# Proteome of MACS-purified Müller glia from non-diabetic mouse retina [1-329 of 3293]

Müller cells are the main macroglia of the retina. They span its full thickness, take up glutamate and potassium, and support neurons and blood vessels. Here Müller cells were isolated from retinas of 6-month-old non-diabetic control mice by magnetic-activated cell sorting and profiled by label-free mass spectrometry. They serve as the baseline for a study of db/db mice, a leptin-receptor-deficient model of type 2 diabetes and diabetic retinopathy.

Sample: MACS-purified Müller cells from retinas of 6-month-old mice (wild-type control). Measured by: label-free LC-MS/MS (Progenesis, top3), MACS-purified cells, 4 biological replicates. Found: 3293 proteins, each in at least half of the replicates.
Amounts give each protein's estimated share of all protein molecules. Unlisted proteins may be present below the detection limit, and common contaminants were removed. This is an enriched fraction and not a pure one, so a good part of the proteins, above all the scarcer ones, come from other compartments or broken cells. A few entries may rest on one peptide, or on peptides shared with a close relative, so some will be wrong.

• ENO1B; 10%
• GLUL; 3.6%
• RTN3; 2.9%
• PKM; 1.8%
• RLBP1; 1.8%
• CAR2; 1.6%
• GAPDH – Gapdh; 1.2%
• VDAC1; 1.2%
• ATP5A1; 1.2%
• SLC25A4; 1.1%
• ATP1A3; 0.97%
• CKB; 0.93%
• PGK1; 0.89%
• ATP1A1; 0.85%
• ACTG1; 0.82%
• YWHAZ – Ywhaz; 0.75%
• RTN4; 0.74%
• SLC2A1; 0.72%
• MDH2; 0.71%
• ACO2; 0.7%
• SLC25A3; 0.69%
• LDHA; 0.66%
• ATP5B; 0.63%
• ATP1B1; 0.56%
• UBB; 0.55%
• GPI1; 0.53%
• HIST1H4J; 0.52%
• ABAT; 0.49%
• SYP; 0.48%
• HSPA8; 0.48%
• MDH1; 0.47%
• CLTC; 0.46%
• ATP1B2; 0.46%
• EPB4.1L2; 0.44%
• EFTUD2 – Eftud2; 0.44%
• VDAC2; 0.43%
• CS; 0.41%
• PGAM1; 0.39%
• LDHB; 0.38%
• VCL; 0.38%
• ANXA5; 0.37%
• HIST1H1D; 0.36%
• AQP4; 0.35%
• ALDOC – Aldoc; 0.35%
• ALDH1A1; 0.35%
• HSP90AA1; 0.34%
• GNAO1; 0.33%
• DDX3X; 0.33%
• MGARP – Mgarp; 0.32%
• SYT1; 0.32%
• SLC1A3; 0.31%
• HK1; 0.31%
• TUBB5; 0.31%
• PYGB; 0.29%
• YWHAE – Ywhae; 0.29%
• ALDOA – Aldoa; 0.29%
• CANX; 0.28%
• DPYSL2 – Dpysl2; 0.28%
• BASP1; 0.27%
• GLUD1; 0.27%
• CADM1; 0.26%
• CISD1; 0.26%
• GOT2; 0.26%
• SLC25A5; 0.26%
• SLC16A1; 0.26%
• TKT; 0.25%
• CALR; 0.24%
• VDAC3; 0.24%
• GPM6A; 0.24%
• GNB1; 0.23%
• SPTBN1 – Sptbn1; 0.23%
• YWHAQ – Ywhaq; 0.23%
• STXBP1 – Stxbp1; 0.23%
• HSP90AB1; 0.22%
• ATP5L; 0.22%
• VAT1L; 0.22%
• SYNPR – Synpr; 0.22%
• VIM; 0.22%
• PRDX6; 0.22%
• PRDX2; 0.21%
• GM3839; 0.21%
• ATP6V1B2; 0.21%
• YWHAB – Ywhab; 0.21%
• STX1B; 0.21%
• HIST1H2BC; 0.2%
• HIST1H1E; 0.2%
• SLC6A11; 0.2%
• ASPH; 0.2%
• YWHAG – Ywhag; 0.2%
• ENO2; 0.2%
• ATP6V0D1; 0.19%
• ATR; 0.19%
• HSP90B1; 0.19%
• ALKBH8 – Alkbh8; 0.18%
• SPTAN1 – Sptan1; 0.18%
• PRPH2; 0.18%
• IGF2BP2; 0.18%
• SLMAP – Slmap; 0.17%
• GSTA4; 0.17%
• H3F3B; 0.17%
• RAB3A; 0.17%
• 2210010C04RIK; 0.16%
• PRDX1; 0.16%
• GNAI2; 0.16%
• SV2A; 0.16%
• COX4I1; 0.16%
• CDC42; 0.16%
• GDI1; 0.16%
• GSTT1; 0.15%
• SEPT7; 0.15%
• SFXN5; 0.15%
• UQCRC1 – Uqcrc1; 0.15%
• ATP6V0A1; 0.15%
• DNAJC5 – Dnajc5; 0.14%
• UQCRC2 – Uqcrc2; 0.14%
• CD9; 0.14%
• VCP; 0.14%
• TPI1; 0.14%
• ARF3; 0.14%
• TUBB4B; 0.13%
• GDI2; 0.13%
• RTTN; 0.13%
• SLC6A1; 0.13%
• ATP2B1; 0.13%
• Fam213a – Peroxiredoxin-like 2A from Castor canadensis; 0.13%
• SLC22A1; 0.13%
• BSG; 0.13%
• ATP1B3; 0.12%
• SLC3A2; 0.12%
• ATP6V1A; 0.12%
• ATP2B4; 0.12%
• CRYM; 0.12%
• UBA1; 0.12%
• NSF; 0.11%
• PPFIA3 – Ppfia3; 0.11%
• MT-CO2; 0.11%
• RS1; 0.11%
• TBC1D31; 0.11%
• MGAT4B; 0.11%
• NDRG2; 0.11%
• ATP5C1; 0.11%
• ATP1A2; 0.11%
• ACTN4; 0.11%
• HCN4; 0.11%
• DNM1; 0.11%
• RAB2A; 0.11%
• PLXNA3 – Plxna3; 0.11%
• SLC41A3; 0.11%
• EEF1A1; 0.11%
• NPEPPS – Npepps; 0.1%
• ACADL – Acadl; 0.1%
• PGM2; 0.1%
• RAB11B; 0.1%
• TALDO1 – Taldo1; 0.1%
• ATP6V1H; 0.1%
• ATP6V1C1; 0.1%
• HIST3H2BA; 0.098%
• PPP2R1A; 0.098%
• SUCLA2 – Sucla2; 0.098%
• BCAT1; 0.097%
• PFKL; 0.096%
• HIBADH – Hibadh; 0.096%
• SV2B; 0.096%
• 1700009N14RIK; 0.095%
• NAPB; 0.094%
• TMED10; 0.093%
• TUBB4A; 0.092%
• ATP5F1; 0.091%
• ATP6V1E1; 0.09%
• MT-ATP8; 0.09%
• CADM2; 0.088%
• CYB5B; 0.088%
• GNB2; 0.087%
• CYC1; 0.087%
• ADH5; 0.086%
• GPR37; 0.085%
• PDHB; 0.084%
• RHOA; 0.084%
• ATP2A2; 0.084%
• ASS1; 0.084%
• MARCKS – Marcks; 0.084%
• ACTR1A; 0.083%
• GBE1; 0.083%
• GSTM5; 0.082%
• ATP5O; 0.082%
• SLC25A22; 0.082%
• CAR14; 0.081%
• SLC25A12; 0.081%
• RAB7; 0.081%
• OTUD4; 0.081%
• PGD; 0.08%
• CCDC22; 0.08%
• RAB1; 0.079%
• ERLIN2 – Erlin2; 0.078%
• CLIC1; 0.077%
• PSAT1; 0.075%
• RAB14; 0.075%
• ANP32E; 0.073%
• NDUFA4 – Ndufa4; 0.073%
• ALDH3A2; 0.072%
• PDXK; 0.071%
• ALDH6A1; 0.071%
• AHCY; 0.071%
• CYB5R3; 0.07%
• SCAMP5 – Scamp5; 0.07%
• PDE6A; 0.07%
• UQCRFS1 – Uqcrfs1; 0.069%
• ROM1; 0.069%
• SLC25A11; 0.069%
• PDIA3; 0.068%
• PLXNB2 – Plxnb2; 0.068%
• VAMP2; 0.068%
• DNM3; 0.067%
• ALDH2; 0.067%
• MSN; 0.067%
• DLST; 0.067%
• RAB5C; 0.067%
• NDUFC2 – Ndufc2; 0.066%
• IDH2; 0.066%
• SDHA; 0.065%
• fam162a – Protein FAM162B-like from Cyprinus carpio; 0.065%
• YWHAH – Ywhah; 0.063%
• CTSD; 0.063%
• PFKP; 0.062%
• AP1B1; 0.062%
• CALM1; 0.062%
• SOD2; 0.062%
• DYNC1H1; 0.062%
• AP2M1; 0.061%
• COX6C; 0.061%
• DPYSL4 – Dpysl4; 0.061%
• GNAQ; 0.061%
• NDUFV1 – Ndufv1; 0.061%
• ACOT7; 0.061%
• DLD; 0.06%
• ALDH1L1; 0.06%
• OGDH; 0.06%
• NDUFS3 – Ndufs3; 0.06%
• ALDH7A1; 0.06%
• CAPZA2 – Capza2; 0.06%
• DLAT; 0.059%
• RALA; 0.059%
• SFXN3; 0.059%
• NAPA; 0.059%
• PHB2; 0.059%
• EEF2; 0.059%
• ARHGDIA – Arhgdia; 0.058%
• BTBD7; 0.058%
• SEPT5; 0.058%
• PRDX5; 0.058%
• CTNNB1 – Ctnnb1; 0.058%
• WDR1; 0.058%
• PON2; 0.057%
• CD44; 0.057%
• COX7C; 0.057%
• PLA2R1; 0.056%
• MXRA7; 0.056%
• QDPR; 0.056%
• CAND1; 0.056%
• PPIB; 0.056%
• SYNGR1 – Syngr1; 0.056%
• PPIA; 0.055%
• HSPD1; 0.055%
• HSPE1; 0.055%
• HSPA5; 0.055%
• ERAS; 0.054%
• COX7A2; 0.054%
• MYO6; 0.054%
• SLC12A5; 0.053%
• SEPT8; 0.053%
• NPTN; 0.053%
• SLC38A3; 0.053%
• REEP5; 0.053%
• HSPA4; 0.053%
• MPC2; 0.053%
• ESD; 0.052%
• AP2A2; 0.052%
• ATP6V1D; 0.052%
• NDUFS2 – Ndufs2; 0.052%
• NDUFB8 – Ndufb8; 0.051%
• BBX; 0.051%
• PYGM; 0.051%
• THY1; 0.05%
• OAT; 0.05%
• PHB; 0.05%
• AP2B1; 0.05%
• GLO1; 0.05%
• PGRMC1 – Pgrmc1; 0.05%
• GBAS; 0.05%
• ASPSCR1 – Aspscr1; 0.049%
• DYNLL2 – Dynll2; 0.049%
• FND3C2; 0.049%
• RAB1B; 0.049%
• SLC32A1; 0.049%
• NDUFS1 – Ndufs1; 0.048%
• PRDX3; 0.048%
• GANAB – Ganab; 0.048%
• DDX39B; 0.048%
• IDH3B; 0.048%
• VPS35; 0.048%
• IDH3A; 0.047%
• BCAP31; 0.047%
• AGTPBP1 – Agtpbp1; 0.047%
• RAC1; 0.046%
• RAB10; 0.046%
• EEF1G; 0.046%
• GSTP1; 0.046%
• CCT8; 0.045%
• GOT1; 0.045%
• FASN; 0.045%
• PXDN; 0.045%
• MAOA; 0.044%
• RPN2; 0.044%
• TCP1; 0.044%
• ATP5J2; 0.043%
• ENOPH1 – Enoph1; 0.043%
• VAT1; 0.043%
• GYK; 0.043%
• HACD3; 0.043%
• TRIM37; 0.042%
• ATP4A; 0.042%
• MICALL2 – Micall2; 0.042%
• MPP2; 0.042%
• ALDH5A1; 0.042%
• H2AFY; 0.042%
• PDE6B; 0.042%
• CCT4; 0.042%
• MAPK1; 0.042%
• CTNNA1 – Ctnna1; 0.042%

Classic Müller glial proteins rank high, including glutamine synthetase (GLUL), the retinoid-binding protein CRALBP (RLBP1), carbonic anhydrase II, aquaporin-4, the glucose transporter SLC2A1 and ALDH1A1. Glycolytic enzymes are also prominent.